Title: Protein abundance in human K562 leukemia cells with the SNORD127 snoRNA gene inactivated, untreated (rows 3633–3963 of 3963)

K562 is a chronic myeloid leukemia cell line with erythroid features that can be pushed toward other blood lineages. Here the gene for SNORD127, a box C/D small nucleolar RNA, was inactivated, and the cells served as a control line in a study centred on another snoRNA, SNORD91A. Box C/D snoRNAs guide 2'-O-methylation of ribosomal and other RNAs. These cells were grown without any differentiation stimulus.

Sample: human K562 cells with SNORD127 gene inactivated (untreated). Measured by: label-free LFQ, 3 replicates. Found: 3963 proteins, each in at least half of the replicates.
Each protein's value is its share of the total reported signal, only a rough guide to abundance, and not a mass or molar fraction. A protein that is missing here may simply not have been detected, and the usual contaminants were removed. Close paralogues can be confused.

rank	symbol	name	abundance (ppm)	detected_in
3633	MACO1	Macoilin	14	2/3
3634	RMC1	Regulator of MON1-CCZ1 complex	14	3/3
3635	SIPA1	Signal-induced proliferation-associated protein 1	14	3/3
3636	DHRS7	Dehydrogenase/reductase SDR family member 7	14	3/3
3637	SURF1	Surfeit locus protein 1	14	2/3
3638	MRS2	Magnesium transporter MRS2 homolog, mitochondrial	14	2/3
3639	ERGIC3	Endoplasmic reticulum-Golgi intermediate compartment protein 3	13	3/3
3640	PTDSS2	Phosphatidylserine synthase 2	13	2/3
3641	MAD1L1	Mitotic spindle assembly checkpoint protein MAD1	13	2/3
3642	ATP6AP2	Renin receptor	13	3/3
3643	PDK1	[Pyruvate dehydrogenase (acetyl-transferring)] kinase isozyme 1, mitochondrial	13	3/3
3644	PEA15	Astrocytic phosphoprotein PEA-15	13	2/3
3645	ERLEC1	Endoplasmic reticulum lectin 1	13	3/3
3646	VPS26C	Vacuolar protein sorting-associated protein 26C	13	3/3
3647	RFK	Riboflavin kinase	13	3/3
3648	SPATS2	Spermatogenesis-associated serine-rich protein 2	13	3/3
3649	LRCH4	Leucine-rich repeat and calponin homology domain-containing protein 4	13	3/3
3650	RPP25L	Ribonuclease P protein subunit p25-like protein	13	3/3
3651	MCU	Calcium uniporter protein, mitochondrial	13	2/3
3652	EP300	Histone acetyltransferase p300	13	3/3
3653	CACTIN	Splicing factor Cactin	13	2/3
3654	LRCH3	DISP complex protein LRCH3	13	3/3
3655	ANAPC16	Anaphase-promoting complex subunit 16	13	2/3
3656	HINT3	Adenosine 5'-monophosphoramidase HINT3	13	2/3
3657	OIP5	Protein Mis18-beta	13	2/3
3658	KDM3A	Lysine-specific demethylase 3A	13	3/3
3659	DIS3L	DIS3-like exonuclease 1	13	3/3
3660	ZNF593	Zinc finger protein 593	13	2/3
3661	MICAL2	[F-actin]-monooxygenase MICAL2	13	2/3
3662	RAB9A	Ras-related protein Rab-9A	13	3/3
3663	NT5DC2	5'-nucleotidase domain-containing protein 2	13	3/3
3664	FRYL	Protein furry homolog-like	13	3/3
3665	MAPRE3	Microtubule-associated protein RP/EB family member 3	13	3/3
3666	QSOX2	Sulfhydryl oxidase 2	13	3/3
3667	TASOR	Protein TASOR	13	3/3
3668	PCYOX1L	Prenylcysteine oxidase 1-like	13	3/3
3669	CHRAC1	Chromatin accessibility complex protein 1	13	2/3
3670	CDYL	Chromodomain Y-like protein	13	2/3
3671	GNA11	Guanine nucleotide-binding protein subunit alpha-11	13	2/3
3672	PPP1R2B/PPP1R2	Protein phosphatase inhibitor 2 family member B	13	2/3
3673	PMVK	Phosphomevalonate kinase	13	3/3
3674	MRPL34	Large ribosomal subunit protein bL34m	13	3/3
3675	ANAPC2	Anaphase-promoting complex subunit 2	13	3/3
3676	RBM45	RNA-binding protein 45	13	3/3
3677	PHF19	PHD finger protein 19	13	3/3
3678	ARMCX3	Armadillo repeat-containing X-linked protein 3	13	2/3
3679	ADO	2-aminoethanethiol dioxygenase	13	3/3
3680	RCCD1	RCC1 domain-containing protein 1	13	3/3
3681	SLC39A7	Zinc transporter SLC39A7	13	2/3
3682	KNL1	Outer kinetochore KNL1 complex subunit KNL1	13	3/3
3683	WNK4	Serine/threonine-protein kinase WNK4	13	3/3
3684	AMDHD2	N-acetylglucosamine-6-phosphate deacetylase	13	3/3
3685	POLR3C	DNA-directed RNA polymerase III subunit RPC3	13	3/3
3686	UBAC2	Ubiquitin-associated domain-containing protein 2	13	2/3
3687	MPHOSPH8	M-phase phosphoprotein 8	13	3/3
3688	RMND5A	E3 ubiquitin-protein transferase RMND5A	13	2/3
3689	SLC12A4	Solute carrier family 12 member 4	13	3/3
3690	TAF6L	TAF6-like RNA polymerase II p300/CBP-associated factor-associated factor 65 kDa subunit 6L	13	3/3
3691	GGPS1	Geranylgeranyl pyrophosphate synthase	13	2/3
3692	GLRX2	Glutaredoxin-2, mitochondrial	13	2/3
3693	MTF2	Metal-response element-binding transcription factor 2	12	2/3
3694	GIGYF1	GRB10-interacting GYF protein 1	12	3/3
3695	MON1B	Vacuolar fusion protein MON1 homolog B	12	3/3
3696	RAP1GAP	Rap1 GTPase-activating protein 1	12	3/3
3697	PIP4P2	Type 2 phosphatidylinositol 4,5-bisphosphate 4-phosphatase	12	2/3
3698	MOCS2	Molybdopterin synthase catalytic subunit	12	2/3
3699	MRPL47	Large ribosomal subunit protein uL29m	12	3/3
3700	DNAJC13	DnaJ homolog subfamily C member 13	12	3/3
3701	MARK3	MAP/microtubule affinity-regulating kinase 3	12	2/3
3702	TMED1	Transmembrane emp24 domain-containing protein 1	12	2/3
3703	TAF9/TAF9B	Transcription initiation factor TFIID subunit 9	12	3/3
3704	GOSR2	Golgi SNAP receptor complex member 2	12	2/3
3705	KIN	DNA/RNA-binding protein KIN17	12	2/3
3706	C19orf47	Uncharacterized protein C19orf47	12	3/3
3707	ST7	Suppressor of tumorigenicity 7 protein	12	2/3
3708	CYP20A1	Cytochrome P450 20A1	12	2/3
3709	CHUK	Inhibitor of nuclear factor kappa-B kinase subunit alpha	12	2/3
3710	SNF8	Vacuolar-sorting protein SNF8	12	2/3
3711	MRPL44	Large ribosomal subunit protein mL44	12	3/3
3712	NSD3	Histone-lysine N-methyltransferase NSD3	12	3/3
3713	PROS1	Vitamin K-dependent protein S	12	2/3
3714	SSX2	Protein SSX2	12	2/3
3715	VWA8	von Willebrand factor A domain-containing protein 8	12	3/3
3716	CLTB	Clathrin light chain B	12	2/3
3717	APOBR	Apolipoprotein B receptor	12	3/3
3718	CDCA8	Borealin	12	2/3
3719	UBL7	Ubiquitin-like protein 7	12	2/3
3720	XIAP	E3 ubiquitin-protein ligase XIAP	12	2/3
3721	CTDP1	RNA polymerase II subunit A C-terminal domain phosphatase	12	3/3
3722	COLGALT2	Procollagen galactosyltransferase 2	12	2/3
3723	KMT2D	Histone-lysine N-methyltransferase 2D	12	3/3
3724	AKT1	RAC-alpha serine/threonine-protein kinase	12	3/3
3725	MLST8	Target of rapamycin complex subunit LST8	12	2/3
3726	ATP7A	Copper-transporting ATPase 1	12	3/3
3727	ZNF385A	Zinc finger protein 385A	12	2/3
3728	KLC4	Kinesin light chain 4	12	2/3
3729	NDUFA7	NADH dehydrogenase [ubiquinone] 1 alpha subcomplex subunit 7	12	2/3
3730	GIPC1	PDZ domain-containing protein GIPC1	12	2/3
3731	GRK6	G protein-coupled receptor kinase 6	12	3/3
3732	RTF2	Replication termination factor 2	12	3/3
3733	TOM1	Target of Myb1 membrane trafficking protein	12	2/3
3734	GOLGA5	Golgin subfamily A member 5	12	3/3
3735	RABGGTB	Geranylgeranyl transferase type-2 subunit beta	12	2/3
3736	CRNKL1	Crooked neck-like protein 1	12	2/3
3737	ARHGAP35	Rho GTPase-activating protein 35	12	3/3
3738	PHF14	PHD finger protein 14	12	3/3
3739	TOR4A	Torsin-4A	12	3/3
3740	IGBP1	Immunoglobulin-binding protein 1	12	2/3
3741	COG6	Conserved oligomeric Golgi complex subunit 6	12	2/3
3742	TOPBP1	DNA topoisomerase 2-binding protein 1	11	3/3
3743	DNAJC5	DnaJ homolog subfamily C member 5	11	2/3
3744	NISCH	Nischarin	11	3/3
3745	PATL1	Protein PAT1 homolog 1	11	3/3
3746	CLASRP	CLK4-associating serine/arginine rich protein	11	3/3
3747	GCC2	GRIP and coiled-coil domain-containing protein 2	11	2/3
3748	ARHGAP25	Rho GTPase-activating protein 25	11	3/3
3749	MED12	Mediator of RNA polymerase II transcription subunit 12	11	3/3
3750	SDSL	Serine dehydratase-like	11	3/3
3751	MORF4L1	Mortality factor 4-like protein 1	11	3/3
3752	FAM118B	Protein FAM118B	11	2/3
3753	UBE2B	Ubiquitin-conjugating enzyme E2 B	11	2/3
3754	NCOR2	Nuclear receptor corepressor 2	11	2/3
3755	FAM91A1	Protein FAM91A1	11	2/3
3756	HAGH	Hydroxyacylglutathione hydrolase, mitochondrial	11	2/3
3757	NUF2	Kinetochore protein Nuf2	11	2/3
3758	CCDC22	Coiled-coil domain-containing protein 22	11	2/3
3759	DTD1	D-aminoacyl-tRNA deacylase 1	11	2/3
3760	ICMT	Protein-S-isoprenylcysteine O-methyltransferase	11	3/3
3761	NR2F2/NR2F1	COUP transcription factor 2	11	2/3
3762	KIAA2013	Uncharacterized protein KIAA2013	11	3/3
3763	SETD3	Actin-histidine N-methyltransferase	11	3/3
3764	CAND2	Cullin-associated NEDD8-dissociated protein 2	11	3/3
3765	ANKRD13A	Ankyrin repeat domain-containing protein 13A	11	2/3
3766	HMGN4	High mobility group nucleosome-binding domain-containing protein 4	11	3/3
3767	TRABD	TraB domain-containing protein	11	3/3
3768	SLC18B1	MFS-type transporter SLC18B1	11	2/3
3769	DUSP9	Dual specificity protein phosphatase 9	11	3/3
3770	CYP51A1	Lanosterol 14-alpha demethylase	11	3/3
3771	TMBIM6	Bax inhibitor 1	11	2/3
3772	RAD9A	Cell cycle checkpoint control protein RAD9A	11	3/3
3773	AZGP1	Zinc-alpha-2-glycoprotein	11	3/3
3774	MICU1	Calcium uptake protein 1, mitochondrial	11	3/3
3775	D2HGDH	D-2-hydroxyglutarate dehydrogenase, mitochondrial	11	2/3
3776	ANXA6	Annexin A6	11	3/3
3777	BRPF1	Peregrin	11	2/3
3778	CCDC93	Coiled-coil domain-containing protein 93	11	3/3
3779	VPS13C	Intermembrane lipid transfer protein VPS13C	11	3/3
3780	PIK3R2	Phosphatidylinositol 3-kinase regulatory subunit beta	10	3/3
3781	MADD	MAP kinase-activating death domain protein	10	3/3
3782	SLC25A10	Mitochondrial dicarboxylate carrier	10	3/3
3783	MRPL17	Large ribosomal subunit protein bL17m	10	2/3
3784	VPS41	Vacuolar protein sorting-associated protein 41 homolog	10	3/3
3785	IFI35	Interferon-induced 35 kDa protein	10	2/3
3786	ACAD10	Acyl-CoA dehydrogenase family member 10	10	3/3
3787	SHMT1	Serine hydroxymethyltransferase, cytosolic	10	2/3
3788	ZBTB21	Zinc finger and BTB domain-containing protein 21	10	2/3
3789	SGPL1	Sphingosine-1-phosphate lyase 1	10	2/3
3790	LCMT2	tRNA wybutosine-synthesizing protein 4	10	2/3
3791	VARS2	Valine--tRNA ligase, mitochondrial	10	2/3
3792	TMF1	TATA element modulatory factor	10	3/3
3793	TMOD1	Tropomodulin-1	10	3/3
3794	ILRUN	Protein ILRUN	10	2/3
3795	PBXIP1	Pre-B-cell leukemia transcription factor-interacting protein 1	10	3/3
3796	ST3GAL2	CMP-N-acetylneuraminate-beta-galactosamide-alpha-2,3-sialyltransferase 2	10	3/3
3797	RRAGC/RRAGD	Ras-related GTP-binding protein C	10	2/3
3798	ZNF280C	Zinc finger protein 280C	10	3/3
3799	WDFY1	WD repeat and FYVE domain-containing protein 1	10	2/3
3800	KYAT1	Kynurenine--oxoglutarate transaminase 1	9.9	2/3
3801	KIF13B	Kinesin-like protein KIF13B	9.9	3/3
3802	WEE1	Wee1-like protein kinase	9.9	2/3
3803	PMS1	PMS1 protein homolog 1	9.9	2/3
3804	ZCCHC17	Zinc finger CCHC domain-containing protein 17	9.9	2/3
3805	NCK2	Cytoplasmic protein NCK2	9.8	2/3
3806	PRKCQ	Protein kinase C theta type	9.8	2/3
3807	GPBP1L1	Vasculin-like protein 1	9.8	2/3
3808	NME3	Nucleoside diphosphate kinase 3	9.8	2/3
3809	METTL1	tRNA (guanine-N(7)-)-methyltransferase	9.8	3/3
3810	NDUFA5	NADH dehydrogenase [ubiquinone] 1 alpha subcomplex subunit 5	9.8	2/3
3811	DPM3	Dolichol-phosphate mannosyltransferase subunit 3	9.8	2/3
3812	RANBP10	Ran-binding protein 10	9.7	3/3
3813	MYD88	Myeloid differentiation primary response protein MyD88	9.7	3/3
3814	PRKAR1B	cAMP-dependent protein kinase type I-beta regulatory subunit	9.7	2/3
3815	SAMD4B	Protein Smaug homolog 2	9.6	3/3
3816	GSTCD	Glutathione S-transferase C-terminal domain-containing protein	9.6	3/3
3817	HSPE1-MOB4	10 kDa heat shock protein, mitochondrial	9.6	2/3
3818	NARF	Nuclear prelamin A recognition factor	9.6	2/3
3819	BICD2	Protein bicaudal D homolog 2	9.5	2/3
3820	CNST	Consortin	9.4	3/3
3821	ABCC4	ATP-binding cassette sub-family C member 4	9.4	3/3
3822	RAB8B	Ras-related protein Rab-8B	9.3	2/3
3823	CLCN3	H(+)/Cl(-) exchange transporter 3	9.3	2/3
3824	GINS2	DNA replication complex GINS protein PSF2	9.3	2/3
3825	MBD2	Methyl-CpG-binding domain protein 2	9.3	2/3
3826	IRAK4	Interleukin-1 receptor-associated kinase 4	9.2	2/3
3827	GTPBP3	5-taurinomethyluridine-[tRNA] synthase subunit GTPB3, mitochondrial	9.2	3/3
3828	FUCA2	Plasma alpha-L-fucosidase	9.2	2/3
3829	ARHGAP17	Rho GTPase-activating protein 17	9.1	2/3
3830	HYCC1	Hyccin	9.1	3/3
3831	TEC	Tyrosine-protein kinase Tec	9.1	2/3
3832	KDM1B	Lysine-specific histone demethylase 2	9	3/3
3833	TRAPPC6B	Trafficking protein particle complex subunit 6B	9	3/3
3834	XPNPEP3	Xaa-Pro aminopeptidase 3	9	2/3
3835	POLE2	DNA polymerase epsilon subunit 2	9	2/3
3836	ESRRA	Steroid hormone receptor ERR1	9	3/3
3837	C2CD2L	Phospholipid transfer protein C2CD2L	9	2/3
3838	SRR	Serine racemase	9	3/3
3839	MARS2	Methionine--tRNA ligase, mitochondrial	8.9	3/3
3840	COG4	Conserved oligomeric Golgi complex subunit 4	8.9	2/3
3841	EXOC3L2	Exocyst complex component 3-like protein 2	8.9	3/3
3842	PIGG	GPI ethanolamine phosphate transferase 2, catalytic subunit	8.8	2/3
3843	ANO6	Anoctamin-6	8.8	2/3
3844	PLSCR1	Phospholipid scramblase 1	8.8	3/3
3845	ILVBL	2-hydroxyacyl-CoA lyase 2	8.7	2/3
3846	ATP5ME	ATP synthase F(0) complex subunit e, mitochondrial	8.7	2/3
3847	SRBD1	S1 RNA-binding domain-containing protein 1	8.7	2/3
3848	RNASEL	2-5A-dependent ribonuclease	8.7	2/3
3849	RANBP6	Ran-binding protein 6	8.6	3/3
3850	AK4	Adenylate kinase 4, mitochondrial	8.6	2/3
3851	POLR3D	DNA-directed RNA polymerase III subunit RPC4	8.6	2/3
3852	RPAP2	Putative RNA polymerase II subunit B1 CTD phosphatase RPAP2	8.6	3/3
3853	KIF1B	Kinesin-like protein KIF1B	8.6	3/3
3854	LRRC8A	Volume-regulated anion channel subunit LRRC8A	8.5	2/3
3855	MORF4L2	Mortality factor 4-like protein 2	8.5	2/3
3856	PDPK2P/PDPK1	Putative 3-phosphoinositide-dependent protein kinase 2	8.5	2/3
3857	NOP9	Nucleolar protein 9	8.4	2/3
3858	DSG2	Desmoglein-2	8.4	2/3
3859	CDK5RAP1	Mitochondrial tRNA methylthiotransferase CDK5RAP1	8.4	2/3
3860	MCAT	Malonyl-CoA-acyl carrier protein transacylase, mitochondrial	8.3	2/3
3861	TPM4	Tropomyosin alpha-4 chain	8.3	2/3
3862	RAPGEF6	Rap guanine nucleotide exchange factor 6	8.3	2/3
3863	NSMCE4A	Non-structural maintenance of chromosomes element 4 homolog A	8.3	2/3
3864	ECSIT	Evolutionarily conserved signaling intermediate in Toll pathway, mitochondrial	8.3	2/3
3865	PIGU	GPI-anchor transamidase component PIGU	8.2	2/3
3866	IPO13	Importin-13	8.2	2/3
3867	KLHDC4	Kelch domain-containing protein 4	8.2	2/3
3868	CHD2	Chromodomain-helicase-DNA-binding protein 2	8.2	3/3
3869	GDAP2	Ganglioside-induced differentiation-associated protein 2	8.1	2/3
3870	RPP14	Ribonuclease P protein subunit p14	8.1	3/3
3871	SRP19	Signal recognition particle 19 kDa protein	8.1	2/3
3872	TRIM38	E3 ubiquitin-protein ligase TRIM38	8.1	2/3
3873	ATP11B	Phospholipid-transporting ATPase IF	8.1	3/3
3874	EIF4G3	Eukaryotic translation initiation factor 4 gamma 3	8.1	3/3
3875	ZNG1F/ZNG1C/ZNG1E/…	Zinc-regulated GTPase metalloprotein activator 1F	8	2/3
3876	MED15	Mediator of RNA polymerase II transcription subunit 15	8	2/3
3877	DCAF11	DDB1- and CUL4-associated factor 11	8	2/3
3878	DROSHA	Ribonuclease 3	8	3/3
3879	ASAP1	Arf-GAP with SH3 domain, ANK repeat and PH domain-containing protein 1	7.9	2/3
3880	CNNM3	Metal transporter CNNM3	7.9	3/3
3881	IP6K1	Inositol hexakisphosphate kinase 1	7.9	2/3
3882	HEPH	Hephaestin	7.9	2/3
3883	WASH6P/WASH3P/WASH2P/…	WAS protein family homolog 6	7.8	2/3
3884	ARMC8	Armadillo repeat-containing protein 8	7.8	2/3
3885	ZNF316	Zinc finger protein 316	7.8	2/3
3886	DPH6	Diphthine--ammonia ligase	7.8	2/3
3887	PTPMT1	Phosphatidylglycerophosphatase and protein-tyrosine phosphatase 1	7.7	3/3
3888	WDR45	WD repeat domain phosphoinositide-interacting protein 4	7.7	2/3
3889	SLX9	Ribosome biogenesis protein SLX9 homolog	7.7	2/3
3890	FUCA1	Tissue alpha-L-fucosidase	7.6	2/3
3891	ANKRD52	Serine/threonine-protein phosphatase 6 regulatory ankyrin repeat subunit C	7.5	3/3
3892	FAM118A	Protein FAM118A	7.4	3/3
3893	MYO19	Unconventional myosin-XIX	7.4	2/3
3894	MBD4	Methyl-CpG-binding domain protein 4	7.4	3/3
3895	VAV1	Proto-oncogene vav	7.4	3/3
3896	OSBPL2	Oxysterol-binding protein-related protein 2	7.3	2/3
3897	DOLPP1	Dolichyldiphosphatase 1	7.3	2/3
3898	SYVN1	E3 ubiquitin-protein ligase synoviolin	7.3	2/3
3899	FLCN	Folliculin	7.2	2/3
3900	HAUS8	HAUS augmin-like complex subunit 8	7.2	2/3
3901	PPP6R2	Serine/threonine-protein phosphatase 6 regulatory subunit 2	7.1	2/3
3902	MBOAT2	Membrane-bound glycerophospholipid O-acyltransferase 2	7.1	3/3
3903	AMPD3	AMP deaminase 3	7.1	3/3
3904	MAN1B1	Endoplasmic reticulum mannosyl-oligosaccharide 1,2-alpha-mannosidase	7.1	2/3
3905	USP25	Ubiquitin carboxyl-terminal hydrolase 25	7	2/3
3906	FCSK	L-fucose kinase	7	2/3
3907	NSMCE1	Non-structural maintenance of chromosomes element 1 homolog	7	2/3
3908	CWC25	Pre-mRNA-splicing factor CWC25 homolog	7	2/3
3909	EEF1AKMT4/EEF1AKMT4-ECE2	EEF1A lysine methyltransferase 4	6.9	2/3
3910	FCHO2	F-BAR domain only protein 2	6.9	2/3
3911	EDARADD	Ectodysplasin-A receptor-associated adapter protein	6.9	3/3
3912	ARAP3	Arf-GAP with Rho-GAP domain, ANK repeat and PH domain-containing protein 3	6.9	3/3
3913	ACBD6	Acyl-CoA-binding domain-containing protein 6	6.9	2/3
3914	B2M	Beta-2-microglobulin	6.8	3/3
3915	STK11	Serine/threonine-protein kinase STK11	6.8	2/3
3916	APOL2	Apolipoprotein L2	6.7	2/3
3917	RENBP	N-acylglucosamine 2-epimerase	6.7	2/3
3918	SDR39U1	Epimerase family protein SDR39U1	6.6	3/3
3919	COMTD1	Catechol O-methyltransferase domain-containing protein 1	6.6	2/3
3920	TANGO2	Transport and Golgi organization protein 2 homolog	6.5	2/3
3921	LARP1B	La-related protein 1B	6.5	2/3
3922	GUF1	Translation factor GUF1, mitochondrial	6.5	2/3
3923	TAF4	Transcription initiation factor TFIID subunit 4	6.4	2/3
3924	ABHD12	Lysophosphatidylserine lipase ABHD12	6.4	2/3
3925	S100P	Protein S100-P	6.4	3/3
3926	COPS7A	COP9 signalosome complex subunit 7a	6.4	2/3
3927	MBD1	Methyl-CpG-binding domain protein 1	6.3	2/3
3928	NDE1	Nuclear distribution protein nudE homolog 1	6.3	2/3
3929	PAN2	PAN2-PAN3 deadenylation complex catalytic subunit PAN2	6.3	2/3
3930	FLYWCH2	FLYWCH family member 2	6.2	2/3
3931	HECTD3	E3 ubiquitin-protein ligase HECTD3	6.2	2/3
3932	GBA1	Lysosomal acid glucosylceramidase	6.2	2/3
3933	KDM5B	Lysine-specific demethylase 5B	6.2	2/3
3934	TMEM164	Transmembrane protein 164	6.1	2/3
3935	APPL1	DCC-interacting protein 13-alpha	6.1	2/3
3936	RC3H1	Roquin-1	6.1	2/3
3937	PSEN2	Presenilin-2	6	2/3
3938	SPG7	Mitochondrial inner membrane m-AAA protease component paraplegin	5.8	2/3
3939	LRSAM1	E3 ubiquitin-protein ligase LRSAM1	5.7	2/3
3940	TTC38	Tetratricopeptide repeat protein 38	5.6	3/3
3941	DUS1L	tRNA-dihydrouridine(16/17) synthase [NAD(P)(+)]-like	5.4	2/3
3942	BAG1	BAG family molecular chaperone regulator 1	5	2/3
3943	SPTAN1	Spectrin alpha chain, non-erythrocytic 1	5	3/3
3944	SENP8	Sentrin-specific protease 8	4.8	2/3
3945	UBL5	Ubiquitin-like protein 5	4.8	2/3
3946	RRM2B	Ribonucleoside-diphosphate reductase subunit M2 B	4.8	2/3
3947	DONSON	Protein downstream neighbor of Son	4.5	3/3
3948	TUT4	Terminal uridylyltransferase 4	4.5	3/3
3949	WDTC1	WD and tetratricopeptide repeats protein 1	4.4	2/3
3950	TOR2A	Torsin-2A	4.4	2/3
3951	MTFP1	Mitochondrial fission process protein 1	4.2	2/3
3952	FAM210B	Protein FAM210B, mitochondrial	4.1	2/3
3953	IFRD2	Interferon-related developmental regulator 2	4	2/3
3954	PIK3CG	Phosphatidylinositol 4,5-bisphosphate 3-kinase catalytic subunit gamma isoform	4	2/3
3955	PHLDB1	Pleckstrin homology-like domain family B member 1	3.9	2/3
3956	HEATR5A	HEAT repeat-containing protein 5A	3.7	2/3
3957	SELENOO	Protein adenylyltransferase SelO, mitochondrial	3.4	2/3
3958	SUPT20H	Transcription factor SPT20 homolog	3.2	2/3
3959	GCFC2	Intron Large complex component GCFC2	3.1	2/3
3960	TROAP	Tastin	3.1	2/3
3961	ALDH1L2	Mitochondrial 10-formyltetrahydrofolate dehydrogenase	2.8	2/3
3962	IQGAP3	Ras GTPase-activating-like protein IQGAP3	2.5	2/3
3963	ATF6B	Cyclic AMP-dependent transcription factor ATF-6 beta	1.8	2/3